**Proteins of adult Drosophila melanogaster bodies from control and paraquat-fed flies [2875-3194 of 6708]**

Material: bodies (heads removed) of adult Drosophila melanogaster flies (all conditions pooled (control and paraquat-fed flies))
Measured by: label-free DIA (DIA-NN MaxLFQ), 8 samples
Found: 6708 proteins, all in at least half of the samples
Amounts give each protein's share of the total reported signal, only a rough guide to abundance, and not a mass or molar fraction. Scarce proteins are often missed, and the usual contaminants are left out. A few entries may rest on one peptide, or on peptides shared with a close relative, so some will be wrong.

| Rank | Symbol | Protein name | Abundance (ppm) |
| --- | --- | --- | --- |
| 2875 | Dmel\CG7182 | LD21269p | 25 |
| 2876 | mRpL14 | 60S ribosomal protein L23 | 25 |
| 2877 | M1BP | LD30467p | 25 |
| 2878 | Tpr2 | Tetratricopeptide repeat protein 2 | 25 |
| 2879 | Galphai | G protein alpha i subunit | 25 |
| 2880 | Dmel\CG15343 | Pyridoxal 5'-phosphate synthase | 25 |
| 2881 | Dmel\CG6910 | Inositol oxygenase | 25 |
| 2882 | CG9288 | COX assembly mitochondrial protein | 25 |
| 2883 | Dmel\CG10859 | GH14707p | 25 |
| 2884 | Smvt | FI02923p | 25 |
| 2885 | GILT2 | GILT-like protein 2 | 25 |
| 2886 | Adck1 | AarF domain-containing kinase 1 | 25 |
| 2887 | Gdap2 | Protein GDAP2 homolog | 25 |
| 2888 | Nin | Ninein homolog | 25 |
| 2889 | Mbs | Myosin binding subunit, isoform O | 25 |
| 2890 | Ca-Ma2d | Ca[2+] channel Muscle-specific alpha2/delta subunit, isoform A | 25 |
| 2891 | Dmel\CG10730 | Uncharacterized protein | 25 |
| 2892 | Ptp61F | Tyrosine-protein phosphatase non-receptor type 61F | 25 |
| 2893 | Pvr | PDGF-and VEGF-receptor related, isoform J | 25 |
| 2894 | mRpS30 | GH05406p | 25 |
| 2895 | Nepl18 | Neprilysin-like 18 | 25 |
| 2896 | Dmel\CG32163 | N-acetyltransferase domain-containing protein 1 | 25 |
| 2897 | Dmel\CG18081 | Zinc finger protein 706 | 25 |
| 2898 | Datp | Bis(5'-nucleosyl)-tetraphosphatase [asymmetrical] | 25 |
| 2899 | ymp | Yellow-emperor, isoform D | 25 |
| 2900 | Timmdc1 | Complex I assembly factor TIMMDC1, mitochondrial | 24 |
| 2901 | IM33 | Immune induced molecule 33, isoform A | 24 |
| 2902 | Dmel\CG30486 | SCP domain-containing protein | 24 |
| 2903 | Uba5 | Ubiquitin-like modifier-activating enzyme 5 | 24 |
| 2904 | mxt | Eukaryotic translation initiation factor 4E-binding protein Mextli | 24 |
| 2905 | Dmel\CG10565 | DnaJ homolog subfamily C member 2 | 24 |
| 2906 | CSN7 | COP9 signalosome complex subunit 7 | 24 |
| 2907 | mino | BcDNA.GH07066 | 24 |
| 2908 | Glg1 | Golgi complex-localized glycoprotein 1, isoform B | 24 |
| 2909 | Ostm1 | GH26007p | 24 |
| 2910 | GstD9 | Glutathione S transferase D9, isoform A | 24 |
| 2911 | Alg11 | GDP-Man:Man(3)GlcNAc(2)-PP-Dol alpha-1,2-mannosyltransferase | 24 |
| 2912 | SmydA-3 | RE12806p | 24 |
| 2913 | anon-38C.22 | Uncharacterized protein, isoform A | 24 |
| 2914 | Dmel\CG10226 | Uncharacterized protein, isoform A | 24 |
| 2915 | Dmel\CG9344 | U6 snRNA-associated Sm-like protein LSm6 | 24 |
| 2916 | ArfGAP1 | ADP-ribosylation factor GTPase activating protein 1, isoform A | 24 |
| 2917 | anon2A5 | RE28913p | 24 |
| 2918 | wrm1 | GEO05642p1 | 24 |
| 2919 | anon-WO0140519.147 | Uncharacterized protein | 24 |
| 2920 | Dmel\CG17122 | Cilia- and flagella-associated protein 157 | 24 |
| 2921 | Dmel\CG6321 | LD15494p | 24 |
| 2922 | Dmel\CG4907 | GPI ethanolamine phosphate transferase 1 | 24 |
| 2923 | mRpL27 | Mitochondrial ribosomal protein L27, isoform A | 24 |
| 2924 | CG31115 | Purine nucleoside phosphorylase | 24 |
| 2925 | spaw | FI11533p | 24 |
| 2926 | Ranbp16 | Ran-binding protein 16 | 24 |
| 2927 | Srp14 | Signal recognition particle 14 kDa protein | 24 |
| 2928 | COX5BL | Cytochrome c oxidase subunit 5B-like | 24 |
| 2929 | RtcB | RNA-splicing ligase RtcB homolog | 24 |
| 2930 | CG7860 | Probable isoaspartyl peptidase/L-asparaginase CG7860 | 24 |
| 2931 | qkr58E-3 | QKR58E-3 | 24 |
| 2932 | CG17014 | LD01461p | 24 |
| 2933 | Vha68-3 | H(+)-transporting two-sector ATPase | 24 |
| 2934 | Rrp46 | FI06805p | 24 |
| 2935 | GluClalpha | Glutamate-gated chloride channel | 24 |
| 2936 | Motor | Protein movement modulator | 24 |
| 2937 | Miro | Mitochondrial Rho GTPase | 24 |
| 2938 | Hexo1 | Beta-N-acetylhexosaminidase | 24 |
| 2939 | Dmel\CG17124 | GEO07393p1 | 24 |
| 2940 | Tim22 | Mitochondrial import inner membrane translocase subunit Tim22 | 24 |
| 2941 | NC2alpha | Negative cofactor 2alpha | 24 |
| 2942 | dmGlut | Dietary and metabolic glutamate transporter | 24 |
| 2943 | Dmel\CG12464 | Complex I-9kD | 24 |
| 2944 | Dmel\CG13155 | Uncharacterized protein | 24 |
| 2945 | CG9393 | Metaxin-1 homolog | 24 |
| 2946 | Dmel\CG32069 | Immediate early response 3-interacting protein 1 | 24 |
| 2947 | Ect3 | Beta-galactosidase | 24 |
| 2948 | Rsf1 | RNA-binding protein Rsf1 | 24 |
| 2949 | Dmel\CG9864 | LP19554p | 24 |
| 2950 | Uros2 | Hydroxymethylbilane hydrolyase [cyclizing] | 24 |
| 2951 | CNT1 | Concentrative nucleoside transporter 1 | 24 |
| 2952 | BEST:GH09876 | GH09876p | 24 |
| 2953 | CG15655 | Uncharacterized protein, isoform D | 24 |
| 2954 | Epg5 | Ectopic P granules protein 5 homolog | 24 |
| 2955 | Stam | Jak pathway signal transduction adaptor molecule | 24 |
| 2956 | mRpL20 | Large ribosomal subunit protein bL20m | 24 |
| 2957 | rdgBbeta | Cytoplasmic phosphatidylinositol transfer protein 1 | 24 |
| 2958 | Ifrd1 | Interferon-related developmental regulator 1 | 24 |
| 2959 | Taz | Tafazzin | 23 |
| 2960 | Ptpmeg2 | Tyrosine-protein phosphatase non-receptor type 9 | 23 |
| 2961 | anon-WO02059370.23 | RE58324p | 23 |
| 2962 | Nup37 | Nucleoporin Nup37 | 23 |
| 2963 | CG4196 | Uncharacterized protein, isoform D | 23 |
| 2964 | Dmel\CG10116 | Lipase domain-containing protein | 23 |
| 2965 | koi | Klaroid protein | 23 |
| 2966 | mRpL36 | Ribosomal protein | 23 |
| 2967 | mv | Lysosomal-trafficking regulator | 23 |
| 2968 | mtr | AT22380p | 23 |
| 2969 | Dmel\CG8066 | GEO08281p1 | 23 |
| 2970 | smid | Smallminded, isoform A | 23 |
| 2971 | Phm | Peptidylglycine alpha-hydroxylating monooxygenase | 23 |
| 2972 | Dmel\CG5346 | FI07970p | 23 |
| 2973 | Sirt4 | NAD-dependent protein deacylase Sirt4 | 23 |
| 2974 | RanBP3 | LD02979p | 23 |
| 2975 | CG9708 | P4Ha_N domain-containing protein | 23 |
| 2976 | Arts | Artemis, isoform B | 23 |
| 2977 | mRpL12 | GM03767p | 23 |
| 2978 | Trs31 | Trafficking protein particle complex subunit 5 | 23 |
| 2979 | NHP2 | H/ACA ribonucleoprotein complex subunit 2 | 23 |
| 2980 | Dmel\CG13315 | GEO09635p1 | 23 |
| 2981 | Dmel\CG5290 | FI02004p | 23 |
| 2982 | U2af50 | Splicing factor U2AF 50 kDa subunit | 23 |
| 2983 | Pex19 | Peroxin-19 | 23 |
| 2984 | Dmel\CG9663 | GH24286p | 23 |
| 2985 | Rabex-5 | Rabaptin-5-associated exchange factor for Rab5 | 23 |
| 2986 | Cg17746 | protein-serine/threonine phosphatase | 23 |
| 2987 | CSN3 | COP9 signalosome complex subunit 3 | 23 |
| 2988 | Dmel\CG13337 | Uncharacterized protein, isoform A | 23 |
| 2989 | CG15197 | LP13185p | 23 |
| 2990 | defl | Integrator complex subunit 7 | 23 |
| 2991 | Dmel\CG8080 | NAD kinase 2, mitochondrial | 23 |
| 2992 | Polr2B | DNA-directed RNA polymerase II subunit RPB2 | 23 |
| 2993 | Vamp7 | Vesicle-associated membrane protein 7 | 23 |
| 2994 | BG:DS09217.4 | Leucine carboxyl methyltransferase 1 | 23 |
| 2995 | plx | FI17814p1 | 23 |
| 2996 | Pgant5 | Polypeptide N-acetylgalactosaminyltransferase 5 | 23 |
| 2997 | DnaJ-H | DnaJ homolog, isoform C | 23 |
| 2998 | Dmel\CG4658 | RE10231p | 23 |
| 2999 | cN-IIIB | 7-methylguanosine phosphate-specific 5'-nucleotidase | 23 |
| 3000 | ck | Myosin-VIIa | 23 |
| 3001 | tko | Small ribosomal subunit protein uS12m | 23 |
| 3002 | Grx5 | Glutaredoxin-related protein 5, mitochondrial | 23 |
| 3003 | scf | Reticulocalbin-3 | 23 |
| 3004 | ZnT63C | Zinc transporter 63C, isoform F | 23 |
| 3005 | cin | Molybdenum cofactor synthesis protein cinnamon | 23 |
| 3006 | alien | COP9 signalosome complex subunit 2 | 23 |
| 3007 | nemy | No extended memory, isoform A | 23 |
| 3008 | mRpL47 | Large ribosomal subunit protein uL29m | 23 |
| 3009 | l(3)mbn | Protein lethal(3)malignant blood neoplasm 1 | 23 |
| 3010 | Dmel\CG15128 | FI19322p1 | 23 |
| 3011 | Dmel\CG8562 | FI02848p | 23 |
| 3012 | MFS14 | Putative inorganic phosphate cotransporter | 23 |
| 3013 | CT34848 | Uncharacterized protein, isoform A | 23 |
| 3014 | Dmel\CG6262 | Trehalase | 23 |
| 3015 | S6k | Ribosomal protein S6 kinase | 23 |
| 3016 | Alp9 | Alkaline phosphatase | 23 |
| 3017 | gas | carboxylesterase | 23 |
| 3018 | l(2)k14505 | Lethal (2) k14505, isoform A | 23 |
| 3019 | PNPase | Polyribonucleotide nucleotidyltransferase | 23 |
| 3020 | Acph-1 | Acid phosphatase 1, isoform B | 23 |
| 3021 | sphe | trypsin | 23 |
| 3022 | Dmel\CG12105 | Uncharacterized protein, isoform A | 23 |
| 3023 | cpo | Protein couch potato | 23 |
| 3024 | Kap-alpha1 | Importin subunit alpha | 23 |
| 3025 | Dmel\CG8460 | Chitinase domain-containing protein 1 | 23 |
| 3026 | anon-WO0118547.426 | LD38634p | 22 |
| 3027 | Cbs | Cystathionine beta-synthase | 22 |
| 3028 | CG31035 | WD repeat-containing protein 44 | 22 |
| 3029 | Dmel\CG33301 | Uncharacterized protein, isoform A | 22 |
| 3030 | Dmel\CG14609 | AT27838p | 22 |
| 3031 | Dmel\CG1265 | Solute carrier family 66 member 3 | 22 |
| 3032 | Hgd | Homogentisate 1,2-dioxygenase | 22 |
| 3033 | CenG1A | Centaurin-gamma-1A | 22 |
| 3034 | Dpck | Dephospho-CoA kinase | 22 |
| 3035 | Dmel\CG9427 | GH19763p | 22 |
| 3036 | Dmel\CG3097 | RE43153p | 22 |
| 3037 | Dmel\CG3995 | Regulatory protein zeste | 22 |
| 3038 | Dmel\CG17387 | Coiled-coil domain-containing protein 39 | 22 |
| 3039 | Dmel\CG43235 | MIP05965p | 22 |
| 3040 | Dmel\CG9775 | RE74585p | 22 |
| 3041 | Larp4B | La-related protein Larp4B | 22 |
| 3042 | Dmel\CG3909 | WD_REPEATS_REGION domain-containing protein | 22 |
| 3043 | isopeptidase-T-3 | Isopeptidase-T-3, isoform C | 22 |
| 3044 | Dmel\CG10680 | RH02620p | 22 |
| 3045 | Dref | DNA replication-related element factor, isoform A | 22 |
| 3046 | Dmel\CG11655 | RH04535p | 22 |
| 3047 | SmE | Probable small nuclear ribonucleoprotein E | 22 |
| 3048 | t | Beta-alanyl-dopamine/carcinine hydrolase | 22 |
| 3049 | Dmel\CG14721 | Thiamine diphosphokinase | 22 |
| 3050 | mRpL50 | 39S ribosomal protein L50, mitochondrial | 22 |
| 3051 | lqfR | Telomere length regulation protein TEL2 homolog | 22 |
| 3052 | Atet | ABC transporter expressed in trachea, isoform A | 22 |
| 3053 | Tbc1d8-9 | GH16847p | 22 |
| 3054 | Tsp42Ej | GH01773p | 22 |
| 3055 | Dmel\CG2964 | Pyruvate kinase | 22 |
| 3056 | Dmel\CG42470 | Seminal fluid protein | 22 |
| 3057 | garz | Gartenzwerg, isoform B | 22 |
| 3058 | Dmel\CG10064 | WD_REPEATS_REGION domain-containing protein | 22 |
| 3059 | PR72 | MIP22305p | 22 |
| 3060 | Pdcd4 | Programmed cell death protein 4 | 22 |
| 3061 | Dmel\CG7724 | GH25466p | 22 |
| 3062 | Dmel\CG9313 | Uncharacterized protein, isoform B | 22 |
| 3063 | RpLP0-like | Ribosome assembly factor mrt4 | 22 |
| 3064 | wam | AT03545p | 22 |
| 3065 | Cbp80 | Nuclear cap-binding protein subunit 1 | 22 |
| 3066 | mRpS22 | GH07821p | 22 |
| 3067 | Elp4 | Elongator complex protein 4 | 22 |
| 3068 | Dmel\CG31436 | IP12392p | 22 |
| 3069 | eIF2A | Eukaryotic translation initiation factor 2A | 22 |
| 3070 | Ipo9 | Importin-9 | 22 |
| 3071 | Dmel\CG12237 | LP01149p | 22 |
| 3072 | Dmel\CG7069 | Pyruvate kinase | 22 |
| 3073 | mRpL43 | Mitochondrial ribosomal protein L43 | 22 |
| 3074 | Dmel\CG3640 | SCP domain-containing protein | 22 |
| 3075 | LBR | Lamin-B receptor | 22 |
| 3076 | Dmel\CG11034 | Venom dipeptidyl peptidase 4 | 22 |
| 3077 | DIGF-1 | Uncharacterized protein, isoform A | 22 |
| 3078 | Ge-1 | Enhancer of mRNA-decapping protein 4 homolog | 22 |
| 3079 | HUWE1 | HECT-type E3 ubiquitin transferase | 22 |
| 3080 | Set | Protein SET | 22 |
| 3081 | saturn | MIP30042p | 22 |
| 3082 | Otud6 | ubiquitinyl hydrolase 1 | 22 |
| 3083 | Vdup1 | FI21816p1 | 22 |
| 3084 | Vav | Protein vav | 22 |
| 3085 | Dmel\CG11291 | Uncharacterized protein | 22 |
| 3086 | xmas | Protein xmas | 21 |
| 3087 | Dmel\CG7882 | IP16073p | 21 |
| 3088 | Pabp2 | Polyadenylate-binding protein 2 | 21 |
| 3089 | Dmel\CG10418 | U6 snRNA-associated Sm-like protein LSm2 | 21 |
| 3090 | tral | Trailer hitch, isoform H | 21 |
| 3091 | Dmel\CG5001 | FI02090p | 21 |
| 3092 | Ufsp2 | Probable Ufm1-specific protease 2 | 21 |
| 3093 | dor | Vacuolar protein sorting-associated protein 18 homolog | 21 |
| 3094 | vanin-like | Vanin-like protein 1 | 21 |
| 3095 | Cyp6d2 | Probable cytochrome P450 6d2 | 21 |
| 3096 | BI-1 | Bax inhibitor 1 | 21 |
| 3097 | Tsr1 | Pre-rRNA-processing protein TSR1 homolog | 21 |
| 3098 | Dhc36C | Dynein heavy chain at 36C, isoform C | 21 |
| 3099 | Gpdh2 | Glycerol-3-phosphate dehydrogenase | 21 |
| 3100 | sut1 | LD44652p | 21 |
| 3101 | Dmel\CG31098 | CHK domain-containing protein | 21 |
| 3102 | Rlip | RalA-binding protein 1 | 21 |
| 3103 | BcDNA:RH52355 | Uncharacterized protein, isoform B | 21 |
| 3104 | CG6136 | Copper homeostasis protein cutC homolog | 21 |
| 3105 | Mtl | AT17867p | 21 |
| 3106 | lqf | FI19443p1 | 21 |
| 3107 | Dmel\CG16749 | RE08710p | 21 |
| 3108 | Dmel\CG43066 | Transporter | 21 |
| 3109 | Pxd | Peroxidase | 21 |
| 3110 | Cyp4ac1 | Probable cytochrome P450 4ac1 | 21 |
| 3111 | cry | Cryptochrome-1 | 21 |
| 3112 | jv | Protein javelin | 21 |
| 3113 | CG5021 | Uncharacterized Golgi apparatus membrane protein-like protein CG5021 | 21 |
| 3114 | CG2811 | Putative gamma-glutamylcyclotransferase CG2811 | 21 |
| 3115 | Dmel\CG15255 | Metalloendopeptidase | 21 |
| 3116 | Triap2 | AT19138p | 21 |
| 3117 | CG14538 | Uncharacterized protein, isoform D | 21 |
| 3118 | Cog3 | Conserved oligomeric Golgi complex subunit 3 | 21 |
| 3119 | SP103 | Peptidase S1 domain-containing protein | 21 |
| 3120 | emei | Emei | 21 |
| 3121 | Dph2 | 2-(3-amino-3-carboxypropyl)histidine synthase subunit 2 | 21 |
| 3122 | CAH2 | Carbonic anhydrase 2, isoform A | 21 |
| 3123 | Dmel\CG13603 | GH22341p | 21 |
| 3124 | Syx17 | Syntaxin 17, isoform B | 21 |
| 3125 | Dmel\CG9265 | FI23927p1 | 21 |
| 3126 | Prp8 | Pre-mRNA processing factor 8 | 21 |
| 3127 | Dmel\CG4332 | Lipid scramblase CLPTM1L | 21 |
| 3128 | EMC3 | ER membrane protein complex subunit 3 | 21 |
| 3129 | Las | Lipoyl synthase, mitochondrial | 21 |
| 3130 | nAChRalpha1 | Acetylcholine receptor subunit alpha-like 1 | 21 |
| 3131 | Dmel\CG17928 | Cytochrome b5-related protein | 21 |
| 3132 | DNaseII | Deoxyribonuclease II | 21 |
| 3133 | ced-6 | PTB domain-containing adapter protein ced-6 | 21 |
| 3134 | CG15780 | IP03738p | 21 |
| 3135 | Dmel\CG3662 | Integral membrane protein 2 | 21 |
| 3136 | Dme_CG7627 | FI20146p1 | 21 |
| 3137 | Dmel\CG14259 | IP09473p | 21 |
| 3138 | Dmel\CG9993 | Uncharacterized protein | 21 |
| 3139 | Dmel\CG14411 | FI17948p1 | 21 |
| 3140 | Ublcp1 | Ubiquitin-like domain-containing CTD phosphatase 1 | 21 |
| 3141 | Dmel\CG9961 | Phosphoglycerate kinase | 21 |
| 3142 | Cpsf6 | Cleavage and polyadenylation specificity factor subunit 6 | 21 |
| 3143 | Spn28Db | Serpin 28Db | 21 |
| 3144 | Cpr73D | Cuticular protein 73D, isoform B | 21 |
| 3145 | dSpb1 | Putative rRNA methyltransferase | 21 |
| 3146 | Ufd4 | E3 ubiquitin-protein ligase Ufd4 | 21 |
| 3147 | Cen | Centrocortin, isoform A | 21 |
| 3148 | alpha-Cat | Catenin alpha | 21 |
| 3149 | VGlut | Vesicular glutamate transporter, isoform A | 21 |
| 3150 | Srg2 | GH19118p | 21 |
| 3151 | Arl6IP1 | ADP-ribosylation factor-like protein 6-interacting protein 1 | 21 |
| 3152 | CG13096 | Ribosomal L1 domain-containing protein CG13096 | 21 |
| 3153 | UQCR-14L | Cytochrome b-c1 complex subunit 7 | 21 |
| 3154 | Sat | SD26038p | 21 |
| 3155 | Cyp6w1 | Probable cytochrome P450 6w1 | 21 |
| 3156 | Mesh1 | Guanosine-3',5'-bis(diphosphate) 3'-pyrophosphohydrolase MESH1 | 21 |
| 3157 | mRpL21 | Mitochondrial ribosomal protein L21, isoform A | 21 |
| 3158 | Dmel\CG3091 | RH61816p | 21 |
| 3159 | Dmel\CG11858 | Peptidyl-prolyl cis-trans isomerase | 21 |
| 3160 | ND-49L | Complex I-49kD | 21 |
| 3161 | NO66 | Bifunctional lysine-specific demethylase and histidyl-hydroxylase NO66 | 21 |
| 3162 | AMPKalpha | AMP-activated protein kinase alpha subunit, isoform A | 21 |
| 3163 | Dmel\CG8773 | Aminopeptidase | 21 |
| 3164 | pn | EG:152A3.5 protein (Fbgn0003116 | 21 |
| 3165 | CG3062 | Protein Flattop homolog | 21 |
| 3166 | Pgant4 | N-acetylgalactosaminyltransferase 4 | 21 |
| 3167 | HemK1 | HemK methyltransferase 1, isoform A | 21 |
| 3168 | raptor | Raptor, isoform B | 21 |
| 3169 | Slc25A46a | GH15472p | 21 |
| 3170 | RpS19b | Small ribosomal subunit protein eS19B | 21 |
| 3171 | EMC5 | Membrane magnesium transporter | 21 |
| 3172 | mora | Cysteine and histidine-rich domain-containing protein morgana | 21 |
| 3173 | Dnah3 | Dynein, axonemal, heavy chain 3, isoform D | 21 |
| 3174 | Cul3 | Cullin 3, isoform F | 21 |
| 3175 | Hil | Hillarin | 21 |
| 3176 | TSG101 | Tumor suppressor protein 101 | 21 |
| 3177 | Dpm1 | Dolichol-phosphate mannosyltransferase subunit 1 | 21 |
| 3178 | pds5 | Precocious dissociation of sisters 5, isoform A | 21 |
| 3179 | mRpS14 | 28S ribosomal protein S14, mitochondrial | 21 |
| 3180 | l(3)neo43 | Cytochrome c oxidase assembly protein COX16 homolog, mitochondrial | 21 |
| 3181 | Fum4 | Fumarate hydratase | 21 |
| 3182 | Dmel\CG18231 | P4Hc domain-containing protein | 21 |
| 3183 | Dmel\CG5149 | MTOR-associated protein MEAK7 | 21 |
| 3184 | Trs23 | Trafficking protein particle complex subunit | 21 |
| 3185 | Vps39 | Vacuolar protein sorting-associated protein 39 homolog | 21 |
| 3186 | CG2176 | VhaAC45-related protein, isoform B | 21 |
| 3187 | Dmel\CG17660 | GH17801p | 20 |
| 3188 | fus | RNA-binding protein fusilli | 20 |
| 3189 | EG:EG0003.8 | Lysozyme | 20 |
| 3190 | CG2164 | Uncharacterized protein | 20 |
| 3191 | Dmel\CG42869 | Uncharacterized protein | 20 |
| 3192 | CG7477 | RE59232p | 20 |
| 3193 | bou | UPAR/Ly6 domain-containing protein bou | 20 |
| 3194 | AsnRS-m | Asparagine--tRNA ligase | 20 |